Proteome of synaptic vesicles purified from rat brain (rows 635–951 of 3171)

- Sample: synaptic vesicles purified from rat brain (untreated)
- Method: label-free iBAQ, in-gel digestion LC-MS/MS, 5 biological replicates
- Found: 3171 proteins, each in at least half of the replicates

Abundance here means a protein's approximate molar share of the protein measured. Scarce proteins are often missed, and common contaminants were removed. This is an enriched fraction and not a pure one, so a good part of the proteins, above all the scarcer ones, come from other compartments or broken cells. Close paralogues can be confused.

| Gene | Protein name | Abundance (ppm) | Annotated in |
| --- | --- | --- | --- |
| Vps11 | Vacuolar protein sorting-associated protein 11 homolog | 59 |  |
| Tmx3 | Protein disulfide-isomerase TMX3 | 59 |  |
| Bcas1 | Breast carcinoma-amplified sequence 1 homolog | 58 | cytoplasm |
| Hexa | Beta-hexosaminidase subunit alpha | 58 | lysosome |
| Dnm2 | Dynamin-2 | 58 | cytoplasm and cytoskeleton |
| Hnrnpl | Heterogeneous nuclear ribonucleoprotein L | 58 | nucleus and nucleoplasm |
| Enpp6 | Glycerophosphocholine cholinephosphodiesterase ENPP6 | 58 | cell membrane |
| Klc2 | Kinesin light chain | 58 |  |
| Septin6 | Septin | 57 |  |
| Vac14 | Protein VAC14 homolog | 57 | endosome membrane and microsome membrane |
| Rab9a | Ras-related protein Rab-9A | 56 | cell membrane and endoplasmic reticulum |
| Cend1 | Cell cycle exit and neuronal differentiation protein 1 | 56 | membrane |
| Lamp1 | Lysosome-associated membrane glycoprotein 1 | 56 | lysosome and endosome membrane |
| Cdc42 | Cell division control protein 42 homolog | 56 | cell membrane and midbody |
| Rpl24 | Large ribosomal subunit protein eL24 | 56 | cytoplasm |
| Cct8 | T-complex protein 1 subunit theta | 55 |  |
| M6pr | Cation-dependent mannose-6-phosphate receptor | 55 | lysosome |
| Rps21 | Small ribosomal subunit protein eS21 | 55 | cytoplasm and cytosol |
| Shisa4 | Proline rich membrane protein | 55 |  |
| Napg | Gamma-soluble NSF attachment protein | 55 |  |
| Purb | Transcriptional regulator protein Pur-beta | 55 | nucleus |
| Tpbg | Trophoblast glycoprotein | 55 | cell membrane |
| Lin7a | Protein lin-7 homolog A | 55 | cell membrane and basolateral cell membrane |
| Eif2b1 | Translation initiation factor eIF2B subunit alpha | 55 | cytoplasm and cytosol |
| Cs | Citrate synthase, mitochondrial | 55 | mitochondrion |
| Ephx1 | Epoxide hydrolase 1 | 55 | microsome membrane and endoplasmic reticulum |
| Ppia | Peptidyl-prolyl cis-trans isomerase A | 54 | cytoplasm and secreted |
| Bnip1 | Vesicle transport protein SEC20 | 54 | endoplasmic reticulum and mitochondrion |
| Phka1 | Phosphorylase b kinase regulatory subunit alpha, skeletal muscle isoform | 54 | cell membrane |
| Fcsk | Fucose kinase | 54 |  |
| Dnaja1 | DnaJ homolog subfamily A member 1 | 54 | membrane and cytoplasm |
| Syncrip | Heterogeneous nuclear ribonucleoprotein Q | 54 | nucleus and nucleoplasm |
| Agpat1 | 1-acyl-sn-glycerol-3-phosphate acyltransferase | 54 |  |
| Chp1 | Calcineurin B homologous protein 1 | 54 | nucleus and cytoplasm |
| Psd3 | Pleckstrin and Sec7 domain containing 3 | 54 |  |
| Apip | Methylthioribulose-1-phosphate dehydratase | 53 |  |
| Git1 | ARF GTPase-activating protein GIT1 | 53 | cytoplasm and synapse |
| Got2 | Aspartate aminotransferase, mitochondrial | 53 | mitochondrion and cell membrane |
| Map6 | Microtubule-associated protein 6 | 53 | cytoplasm and cytoskeleton |
| Cyfip1 | Cytoplasmic FMR1-interacting protein | 52 |  |
| Sh3gl2 | Endophilin-A1 | 52 | cytoplasm and membrane |
| L1cam | Neural cell adhesion molecule L1 | 52 | cell membrane and cell projection |
| Dpysl5 | Dihydropyrimidinase-related protein 5 | 52 | cytoplasm |
| Rab27a | Ras-related protein Rab-27A | 51 | membrane and melanosome |
| Rpl22l2 | Ribosomal protein L22-like 2 | 51 |  |
| Prkcd | Protein kinase C delta type | 51 | cytoplasm and nucleus |
| Sod2 | Superoxide dismutase [Mn], mitochondrial | 51 | mitochondrion |
| Ppp1ca | Serine/threonine-protein phosphatase PP1-alpha catalytic subunit | 51 | cytoplasm and nucleus |
| Gosr2 | Golgi SNAP receptor complex member 2 | 51 | Golgi and endoplasmic reticulum |
| Sypl1 |  | 51 |  |
| Alb | Albumin | 50 | secreted |
| Cadm1 | Cell adhesion molecule 1 | 50 | cell membrane and synapse |
| Capza1 | F-actin-capping protein subunit alpha-1 | 50 | cytoplasm and cytoskeleton |
| Septin11 | Septin-11 | 49 | cytoplasm and cytoskeleton |
| Nampt | Nicotinamide phosphoribosyltransferase | 49 | nucleus and cytoplasm |
| Rpl34 | Large ribosomal subunit protein eL34 | 49 | cytoplasm and cytosol |
| Gnaz | Guanine nucleotide-binding protein G(z) subunit alpha | 49 | membrane |
| Stxbp5l | Syntaxin binding protein 5L | 49 |  |
| Ddx1 | ATP-dependent RNA helicase DDX1 | 49 | nucleus and cytoplasm |
| Spast | Spastin | 49 | membrane and endoplasmic reticulum |
| Mtmr9 |  | 48 |  |
| Slc8a2 | Sodium/calcium exchanger 2 | 48 | cell membrane and basolateral cell membrane |
| Tmem9 |  | 48 |  |
| Lancl1 | Glutathione S-transferase LANCL1 | 48 | cytoplasm and cell membrane |
| Pcbp2 | Poly(RC) binding protein 2 | 48 |  |
| Pip4k2b | Phosphatidylinositol 5-phosphate 4-kinase type-2 beta | 48 | endoplasmic reticulum and cell membrane |
| Rab31 | Ras-related protein Rab-31 | 48 | early endosome and Golgi |
| Mcrip1 | Mapk-regulated corepressor-interacting protein 1 | 48 | nucleus and cytoplasm |
| Faah | Fatty-acid amide hydrolase 1 | 48 | endoplasmic reticulum and Golgi |
| Bclaf1 | Mitochondrial fission regulator 2 | 48 |  |
| Sptbn1 | Spectrin beta chain | 47 |  |
| Psmd4 |  | 47 |  |
| Erp29 | Endoplasmic reticulum resident protein 29 | 47 | endoplasmic reticulum and melanosome |
| Septin3 | Neuronal-specific septin-3 | 47 | cytoplasm and cytoskeleton |
| Abce1 | ATP binding cassette subfamily E member 1 | 47 |  |
| Hk1 | Hexokinase-1 | 47 | mitochondrion and cytoplasm |
| Rhoc | Ras homolog gene family, member C | 46 |  |
| Dmxl1 | DmX-like protein 1 | 46 |  |
| Ocrl | Inositol polyphosphate 5-phosphatase OCRL | 46 | cytoplasmic vesicle and phagosome membrane |
| Bmerb1 | bMERB domain-containing protein 1 | 45 |  |
| Map1b | Microtubule-associated protein 1B | 45 | cytoplasm and cytoskeleton |
| Wasf1 | Actin-binding protein WASF1 | 45 | cytoplasm and cytoskeleton |
| Ncam2 | Neural cell adhesion molecule 2 | 45 |  |
| Slc3a2 | Amino acid transporter heavy chain SLC3A2 | 45 |  |
| Spart | Spartin | 45 |  |
| Mrps36 |  | 45 |  |
| Dip2b | Disco-interacting protein 2 homolog B | 44 |  |
| Vps13d | Vacuolar protein sorting 13 homolog D | 44 |  |
| Rtraf | RNA transcription, translation and transport factor protein | 44 |  |
| Idh3g | Isocitrate dehydrogenase [NAD] subunit gamma 1, mitochondrial | 44 | mitochondrion |
| Tmem74b | Transmembrane protein 74B | 44 |  |
| Faf2 | FAS-associated factor 2 | 43 | cytoplasm and lipid droplet |
| Prkacb | cAMP-dependent protein kinase catalytic subunit beta | 43 | cytoplasm and cell membrane |
| Cpne9 | Copine-9 | 43 |  |
| Inpp5k | Inositol polyphosphate-5-phosphatase K | 43 |  |
| Dctn4 | Dynactin subunit 4 | 43 | cytoplasm and cytoskeleton |
| Dpysl4 | Dihydropyrimidinase-related protein 4 | 43 | cytoplasm |
| Sigmar1 | Sigma non-opioid intracellular receptor 1 | 43 | nucleus and cytoplasmic vesicle |
| Vcpip1 | Deubiquitinating protein VCPIP1 | 43 | nucleus and cytoplasm |
| Csnk1a1 | Casein kinase I isoform alpha | 43 | cytoplasm and cytoskeleton |
| Retreg2 | Reticulophagy regulator 2 | 43 | endoplasmic reticulum |
| Slc2a13 | Proton myo-inositol cotransporter | 43 | cell membrane |
| Ganab | Glucosidase II alpha subunit | 42 |  |
| LOC100912478 | Vacuolar ATPase assembly integral membrane protein Vma21 | 42 |  |
| Actr10 | Actin-related protein 10 | 42 |  |
| Basp1 | Brain acid soluble protein 1 | 42 | cell membrane and cell projection |
| Ttpal | Alpha tocopherol transfer protein like | 41 |  |
| Gnai1 | Guanine nucleotide-binding protein G(i) subunit alpha-1 | 41 | nucleus and cytoplasm |
| Cacna2d1 | Voltage-dependent calcium channel subunit alpha-2/delta-1 | 41 | membrane and cell membrane |
| Elp1 | Elongator complex protein 1 | 41 | cytoplasm and nucleus |
| Rab43 | Ras-related protein Rab-43 | 41 | cytoplasmic vesicle and phagosome |
| Acaca | Acetyl-CoA carboxylase 1 | 41 | cytoplasm and cytosol |
| Ca4 | Carbonic anhydrase 4 | 41 | cell membrane |
| Cpne2 | Copine-2 | 41 |  |
| Lrrc47 | Leucine rich repeat containing 47 | 41 |  |
| Vps52 | Vacuolar protein sorting-associated protein 52 homolog | 41 | Golgi and endosome membrane |
| Rps23 | Small ribosomal subunit protein uS12 | 41 | cytoplasm and cytosol |
| Hepacam | Hepatic and glial cell adhesion molecule | 41 |  |
| Sptbn2 | Spectrin beta chain, non-erythrocytic 2 | 40 | cytoplasm and cytoskeleton |
| Cpne3 | Copine 3 | 40 |  |
| Mtmr1 | phosphatidylinositol-3,5-bisphosphate 3-phosphatase | 40 |  |
| Elmo2 | Engulfment and cell motility 2 | 40 |  |
| Yif1b | Protein YIF1B | 40 | endoplasmic reticulum and Golgi |
| Elp3 | Elongator complex protein 3 | 40 |  |
| Tomm34 | Mitochondrial import receptor subunit TOM34 | 40 | cytoplasm and mitochondrion |
| Flot1 | Flotillin-1 | 40 | cell membrane and endosome |
| Emd | Emerin | 40 | nucleus |
| Crmp1 | Dihydropyrimidinase-related protein 1 | 40 | cytoplasm and cytoskeleton |
| Spcs2 | Signal peptidase complex subunit 2 | 40 |  |
| Adsl | Adenylosuccinate lyase | 39 |  |
| Dync1i2 | Cytoplasmic dynein 1 intermediate chain 2 | 39 | cytoplasm and cytoskeleton |
| Gria2 | Glutamate receptor | 39 |  |
| Rps6ka1 | Ribosomal protein S6 kinase alpha-1 | 39 | nucleus and cytoplasm |
| Stx17 | Syntaxin-17 | 39 | endoplasmic reticulum and smooth endoplasmic reticulum membrane |
| Ppp2r5e | Serine/threonine-protein phosphatase 2A 56 kDa regulatory subunit | 39 |  |
| Ddx5 | Probable ATP-dependent RNA helicase DDX5 | 38 |  |
| Exoc7 | Exocyst complex component 7 | 38 | cytoplasm and cytosol |
| Slc18a2 | Synaptic vesicular amine transporter | 38 | cytoplasmic vesicle and secretory vesicle |
| Slc17a8 | Vesicular glutamate transporter 3 | 38 | cytoplasmic vesicle and secretory vesicle |
| Mlf2 | Myeloid leukemia factor 2 | 38 |  |
| Prune2 | Protein prune homolog 2 | 37 | cytoplasm |
| Sarm1 | NAD(+) hydrolase SARM1 | 37 | cytoplasm and cell projection |
| Atl2 | Atlastin GTPase 2 | 37 |  |
| Coro1c | Coronin | 37 |  |
| Eef1b2 | Elongation factor 1-beta | 37 |  |
| Atp9a | Phospholipid-transporting ATPase | 37 |  |
| Ptgds | Prostaglandin-H2 D-isomerase | 37 | rough endoplasmic reticulum and nucleus |
| Hnrnpu | Heterogeneous nuclear ribonucleoprotein U | 37 | nucleus and chromosome |
| Asah1 | Acid ceramidase | 37 | lysosome and secreted |
| Nt5c1a | 5'-nucleotidase, cytosolic IA | 37 |  |
| Nme2 | Nucleoside diphosphate kinase B | 37 | cytoplasm and cell projection |
| Ttc9b | Tetratricopeptide repeat domain 9B | 37 |  |
| Acsl3 | Fatty acid CoA ligase Acsl3 | 36 | mitochondrion and peroxisome |
| Dync1i1 | Cytoplasmic dynein 1 intermediate chain 1 | 36 | cytoplasm and chromosome |
| Tubb2b | Tubulin beta-2B chain | 36 | cytoplasm and cytoskeleton |
| Srcin1 | SRC kinase signaling inhibitor 1 | 36 | cytoplasm and cytoskeleton |
| Vti1b | Vesicle transport through interaction with t-SNAREs homolog 1B | 36 | early endosome membrane and late endosome membrane |
| Agpat4 | 1-acyl-sn-glycerol-3-phosphate acyltransferase delta | 36 | endoplasmic reticulum |
| Dnajb6 | DnaJ homolog subfamily B member 6 | 36 | cytoplasm and perinuclear region |
| Vps33a | Vacuolar protein sorting-associated protein 33A | 36 | cytoplasmic vesicle and late endosome membrane |
| Grm2 | Metabotropic glutamate receptor 2 | 36 | cell membrane and synapse |
| Csrp1 | Cysteine and glycine-rich protein 1 | 36 | nucleus |
| Pmm2 | Phosphomannomutase | 35 |  |
| Sbds | Ribosome maturation protein SBDS | 35 | cytoplasm and nucleus |
| Mtcl3 | MTCL family member 3 | 35 |  |
| Mapk8 | Mitogen-activated protein kinase 8 | 35 | cytoplasm and nucleus |
| Atp5f1a | ATP synthase F(1) complex subunit alpha, mitochondrial | 35 | mitochondrion and cell membrane |
| Anxa2 | Annexin A2 | 35 | secreted and extracellular space |
| Psme2 | Proteasome activator complex subunit 2 | 35 |  |
| A0A0G2QC06 |  | 34 |  |
| Fxyd6 | FXYD domain-containing ion transport regulator 6 | 34 | cell membrane |
| Cc2d1a | Coiled-coil and C2 domain-containing protein 1A | 34 | cytoplasm and nucleus |
| Csnk2a2 | Casein kinase II subunit alpha | 34 |  |
| Nfasc | Neurofascin | 34 | cell membrane |
| Vamp4 | Vesicle-associated membrane protein 4 | 34 |  |
| Baiap3 | BAI1-associated protein 3 | 34 |  |
| Bcap29 | B-cell receptor-associated protein | 34 |  |
| Prkra | Interferon-inducible double-stranded RNA-dependent protein kinase activator A | 34 | cytoplasm and perinuclear region |
| Fkbp1a | Peptidyl-prolyl cis-trans isomerase FKBP1A | 34 | cytoplasm and cytosol |
| Gapdhl10 | Glyceraldehyde-3-phosphate dehydrogenase | 34 |  |
| Ubr4 | E3 ubiquitin-protein ligase UBR4 | 34 | cytoplasm and cytoskeleton |
| P4hb | Protein disulfide-isomerase | 33 | endoplasmic reticulum and melanosome |
| Fnbp1l | Formin-binding protein 1-like | 33 | cytoplasm and cytoskeleton |
| Myl6 | Myosin light polypeptide 6 | 33 |  |
| Clcn4 | H(+)/Cl(-) exchange transporter 4 | 33 | early endosome membrane and late endosome membrane |
| Alg5 |  | 33 |  |
| Ndrg4 | Protein NDRG4 | 33 | cytoplasm and cytosol |
| Rhof | Ras homolog family member F, filopodia associated | 33 |  |
| Slc27a4 | Arachidonate--CoA ligase | 33 |  |
| Ccdc93 | Coiled-coil domain-containing protein 93 | 33 | early endosome |
| Myo18a | Unconventional myosin-XVIIIa | 33 | Golgi and cytoplasm |
| Phgdh | D-3-phosphoglycerate dehydrogenase | 33 |  |
| Tmed10 | Transmembrane emp24 domain-containing protein 10 | 33 | endoplasmic reticulum and Golgi |
| Nbas | NBAS subunit of NRZ tethering complex | 33 |  |
| Tmem167a | Protein kish | 33 |  |
| Vars1 | Valine--tRNA ligase | 33 |  |
| Armc8 | Armadillo repeat-containing protein 8 | 33 |  |
| Ckb | Creatine kinase B-type | 32 | cytoplasm and cytosol |
| Eno1 | Alpha-enolase | 32 | cytoplasm and cell membrane |
| Arl6 | ADP-ribosylation factor-like protein 6 | 32 |  |
| Gart | Trifunctional purine biosynthetic protein adenosine-3 | 32 |  |
| Tmem179 | Transmembrane protein 179 | 32 |  |
| Atp2b1 | Plasma membrane calcium-transporting ATPase 1 | 32 | cell membrane and basolateral cell membrane |
| Herc1 | HECT and RLD domain containing E3 ubiquitin protein ligase family member 1 | 32 |  |
| Fry |  | 32 |  |
| Slc20a2 | Sodium-dependent phosphate transporter 2 | 32 | cell membrane and apical cell membrane |
| Tp53i11 | Tumor protein p53-inducible protein 11 | 32 | membrane |
| Tspan6 | Tetraspanin | 32 |  |
| Elmo1 | Engulfment and cell motility 1 | 32 |  |
| A0A1W2Q6I3 |  | 32 |  |
| Vdac3 | Non-selective voltage-gated ion channel VDAC3 | 31 | mitochondrion and membrane |
| Bri3bp | Bri3 binding protein | 31 |  |
| Copa | Coatomer subunit alpha | 31 |  |
| Prdx2 | Peroxiredoxin-2 | 31 | cytoplasm |
| Kif2a | Kinesin-like protein KIF2A | 31 | cytoplasm and cytoskeleton |
| Csnk1g3 | Casein kinase I isoform gamma-3 | 31 | cytoplasm |
| Esyt1 | Extended synaptotagmin-1 | 31 | endoplasmic reticulum and cell membrane |
| Comt | Catechol O-methyltransferase | 31 | cytoplasm and cell membrane |
| Gdi1 | Rab GDP dissociation inhibitor alpha | 31 | cytoplasm and Golgi |
| Dnajb1 | DnaJ (Hsp40) homolog, subfamily B, member 1 (Predicted), isoform CRA_b | 31 |  |
| Abi2 | Abl-interactor 2 | 31 |  |
| Fkbp3 | Peptidyl-prolyl cis-trans isomerase | 31 |  |
| Slc1a2 | Excitatory amino acid transporter 2 | 31 | cell membrane |
| Cntnap1 | Contactin-associated protein 1 | 31 | membrane and cell junction |
| Map2k7 | Dual specificity mitogen-activated protein kinase kinase 7 | 31 | nucleus and cytoplasm |
| Ube3b | HECT-type E3 ubiquitin transferase | 31 |  |
| Iqsec1 | IQ motif and SEC7 domain-containing protein 1 | 31 | cytoplasm and nucleus |
| LOC501282 |  | 31 |  |
| Hectd4 |  | 31 |  |
| Rpl36a | Large ribosomal subunit protein eL42 | 31 | cytoplasm |
| Ndrg1 | Protein NDRG1 | 31 | cytoplasm and cytosol |
| Rell2 | RELT-like protein 2 | 30 | cell membrane |
| Mars1 | Methionine--tRNA ligase, cytoplasmic | 30 |  |
| Epb41l3 | Erythrocyte membrane protein band 4.1-like 3 | 30 |  |
| Pde2a | cGMP-dependent 3',5'-cyclic phosphodiesterase | 30 | cell membrane and cytoplasm |
| Ptpn23 | Tyrosine-protein phosphatase non-receptor type 23 | 30 | nucleus and cytoplasm |
| Hapln4 | Hyaluronan and proteoglycan link protein 4 | 30 |  |
| F8a1 | 40-kDa huntingtin-associated protein | 30 | cytoplasm and nucleus |
| Napa | Alpha-soluble NSF attachment protein | 30 | cell membrane |
| Snx30 | Sorting nexin-30 | 30 |  |
| Exoc3 | Exocyst complex component 3 | 30 | cytoplasm and perinuclear region |
| Cyb5d2 | Neuferricin | 30 | secreted |
| Elavl4 | ELAV-like protein 4 | 30 | cytoplasm and perikaryon |
| Vps29 | Vacuolar protein sorting-associated protein 29 | 30 | cytoplasm and membrane |
| Epha4 | Receptor protein-tyrosine kinase | 30 |  |
| Spryd7 | SPRY domain-containing protein 7 | 30 |  |
| Vps16 |  | 29 |  |
| Clu | Clusterin | 29 | secreted and nucleus |
| Cacfd1 | Calcium channel flower homolog | 29 | cell membrane and cytoplasmic vesicle |
| Arhgef2 | Rho guanine nucleotide exchange factor 2 | 29 | cytoplasm and cytoskeleton |
| Ckap5 | Cytoskeleton-associated protein 5 | 29 |  |
| Pip4p1 | Type 1 phosphatidylinositol 4,5-bisphosphate 4-phosphatase | 29 | late endosome membrane and lysosome |
| C2cd4c |  | 29 |  |
| Fau | Small ribosomal subunit protein eS30 | 29 |  |
| Zfyve1 | Zinc finger FYVE domain-containing protein 1 | 28 |  |
| Slk | non-specific serine/threonine protein kinase | 28 |  |
| Pitpnm2 | Phosphatidylinositol transfer protein, membrane-associated 2 | 28 |  |
| Exoc5 | Exocyst complex component 5 | 28 | cytoplasm and midbody |
| Slc6a1 | Sodium- and chloride-dependent GABA transporter 1 | 28 | cell membrane and presynapse |
| Ccdc22 | Coiled-coil domain-containing protein 22 | 28 | endosome and cytoplasm |
| Gap43 | Neuromodulin | 28 | cell membrane and cell projection |
| Camlg | Guided entry of tail-anchored proteins factor CAMLG | 28 | endoplasmic reticulum |
| Tuba1a/Tuba3a | Tubulin alpha-1A chain | 28 | cytoplasm and cytoskeleton |
| Vps18 | Vacuolar protein sorting-associated protein 18 homolog | 28 |  |
| Mif | Macrophage migration inhibitory factor | 28 | secreted and cytoplasm |
| Cpt1c | Palmitoyl thioesterase CPT1C | 28 | synapse and cell projection |
| Erg28 | Ergosterol biosynthesis 28 homolog | 28 |  |
| Nrxn3 | Neurexin-3 | 28 | presynaptic cell membrane |
| Mpdu1 | Mannose-P-dolichol utilization defect 1 protein | 28 |  |
| Lrrc59 | Leucine-rich repeat-containing protein 59 | 27 | microsome membrane and endoplasmic reticulum |
| Wasf3 | Wiskott-Aldrich syndrome protein family member | 27 |  |
| Septin8 | Septin-8 | 27 | cytoplasm and cytoskeleton |
| Cap2 | Adenylyl cyclase-associated protein 2 | 27 | cell membrane |
| Snx4 | Sorting nexin 4 | 27 |  |
| Wdfy3 | WD repeat and FYVE domain-containing protein 3 | 27 |  |
| Tkt | Transketolase | 27 |  |
| Nrcam | Neuronal cell adhesion molecule | 27 | cell membrane and cell projection |
| Mmgt1 | ER membrane protein complex subunit 5 | 27 | endoplasmic reticulum and Golgi |
| Rbx1 | E3 ubiquitin-protein ligase RBX1 | 27 |  |
| Slc9a7 | Sodium/hydrogen exchanger | 27 |  |
| Emc2 | ER membrane protein complex subunit 2 | 27 | endoplasmic reticulum |
| Diras1 | DIRAS family GTPase 1 | 27 |  |
| Rnf170 |  | 27 |  |
| Aifm2 | Ferroptosis suppressor protein 1 | 27 |  |
| Aldh3b2 | Aldehyde dehydrogenase | 27 |  |
| Dock2 | Dedicator of cytokinesis 2 | 27 |  |
| Lpgat1 | Lysophosphatidylglycerol acyltransferase 1 | 26 |  |
| Pals2 | Protein associated with LIN7 2, MAGUK p55 family member | 26 |  |
| Eif4a3 | Eukaryotic initiation factor 4A-III | 26 | nucleus and cytoplasm |
| Dpm1 | Dolichol-phosphate mannosyltransferase subunit 1 | 26 |  |
| Vps51 | Vacuolar protein sorting-associated protein 51 homolog | 26 |  |
| Mlec | Malectin | 26 | endoplasmic reticulum |
| Meak7 | MTOR-associated protein MEAK7 | 26 |  |
| Ncald | Neurocalcin-delta | 26 |  |
| Tubgcp3 | Tubulin gamma complex component 3 | 26 |  |
| Prpsap1 | Phosphoribosyl pyrophosphate synthase-associated protein 1 | 26 |  |
| Ppt1 | Palmitoyl-protein thioesterase 1 | 26 | lysosome and secreted |
| Ilf2 | Interleukin enhancer-binding factor 2 | 26 | nucleus and nucleolus |
| Prkcsh | Glucosidase 2 subunit beta | 26 |  |
| Tardbp |  | 26 |  |
| Raly | RCG37353, isoform CRA_b | 26 |  |
| Daglb | Diacylglycerol lipase-beta | 26 | cell membrane |
| Necab2 | N-terminal EF-hand calcium-binding protein 2 | 26 | cytoplasm and cell projection |
| Crtac1 | Cartilage acidic protein 1 | 25 |  |
| Mpp2 | MAGUK p55 subfamily member 2 | 25 | cell projection and dendrite |
| Ywhag | 14-3-3 protein gamma | 25 | cytoplasm and cytosol |
| Htt | Huntingtin | 25 | cytoplasm and nucleus |
| Ca2 | Carbonic anhydrase 2 | 25 | cytoplasm and cell membrane |
| Dock3 | Dedicator of cyto-kinesis 3 | 25 |  |
| Txndc12 | Thioredoxin domain-containing protein 12 | 25 | endoplasmic reticulum |
| Ctbp1 | C-terminal-binding protein 1 | 25 | cytoplasm and nucleus |
| Pnkd | PNKD metallo-beta-lactamase domain containing | 25 |  |
| Arhgap26 | Rho GTPase-activating protein 26 | 25 |  |
| Golga7 | Golgin subfamily A member 7 | 24 | Golgi |
| Abhd6 | Monoacylglycerol lipase ABHD6 | 24 | late endosome membrane and lysosome |
| Ctnnb1 | Catenin beta-1 | 24 | cytoplasm and nucleus |
| Rars1 | Arginine--tRNA ligase, cytoplasmic | 24 | cytoplasm and cytosol |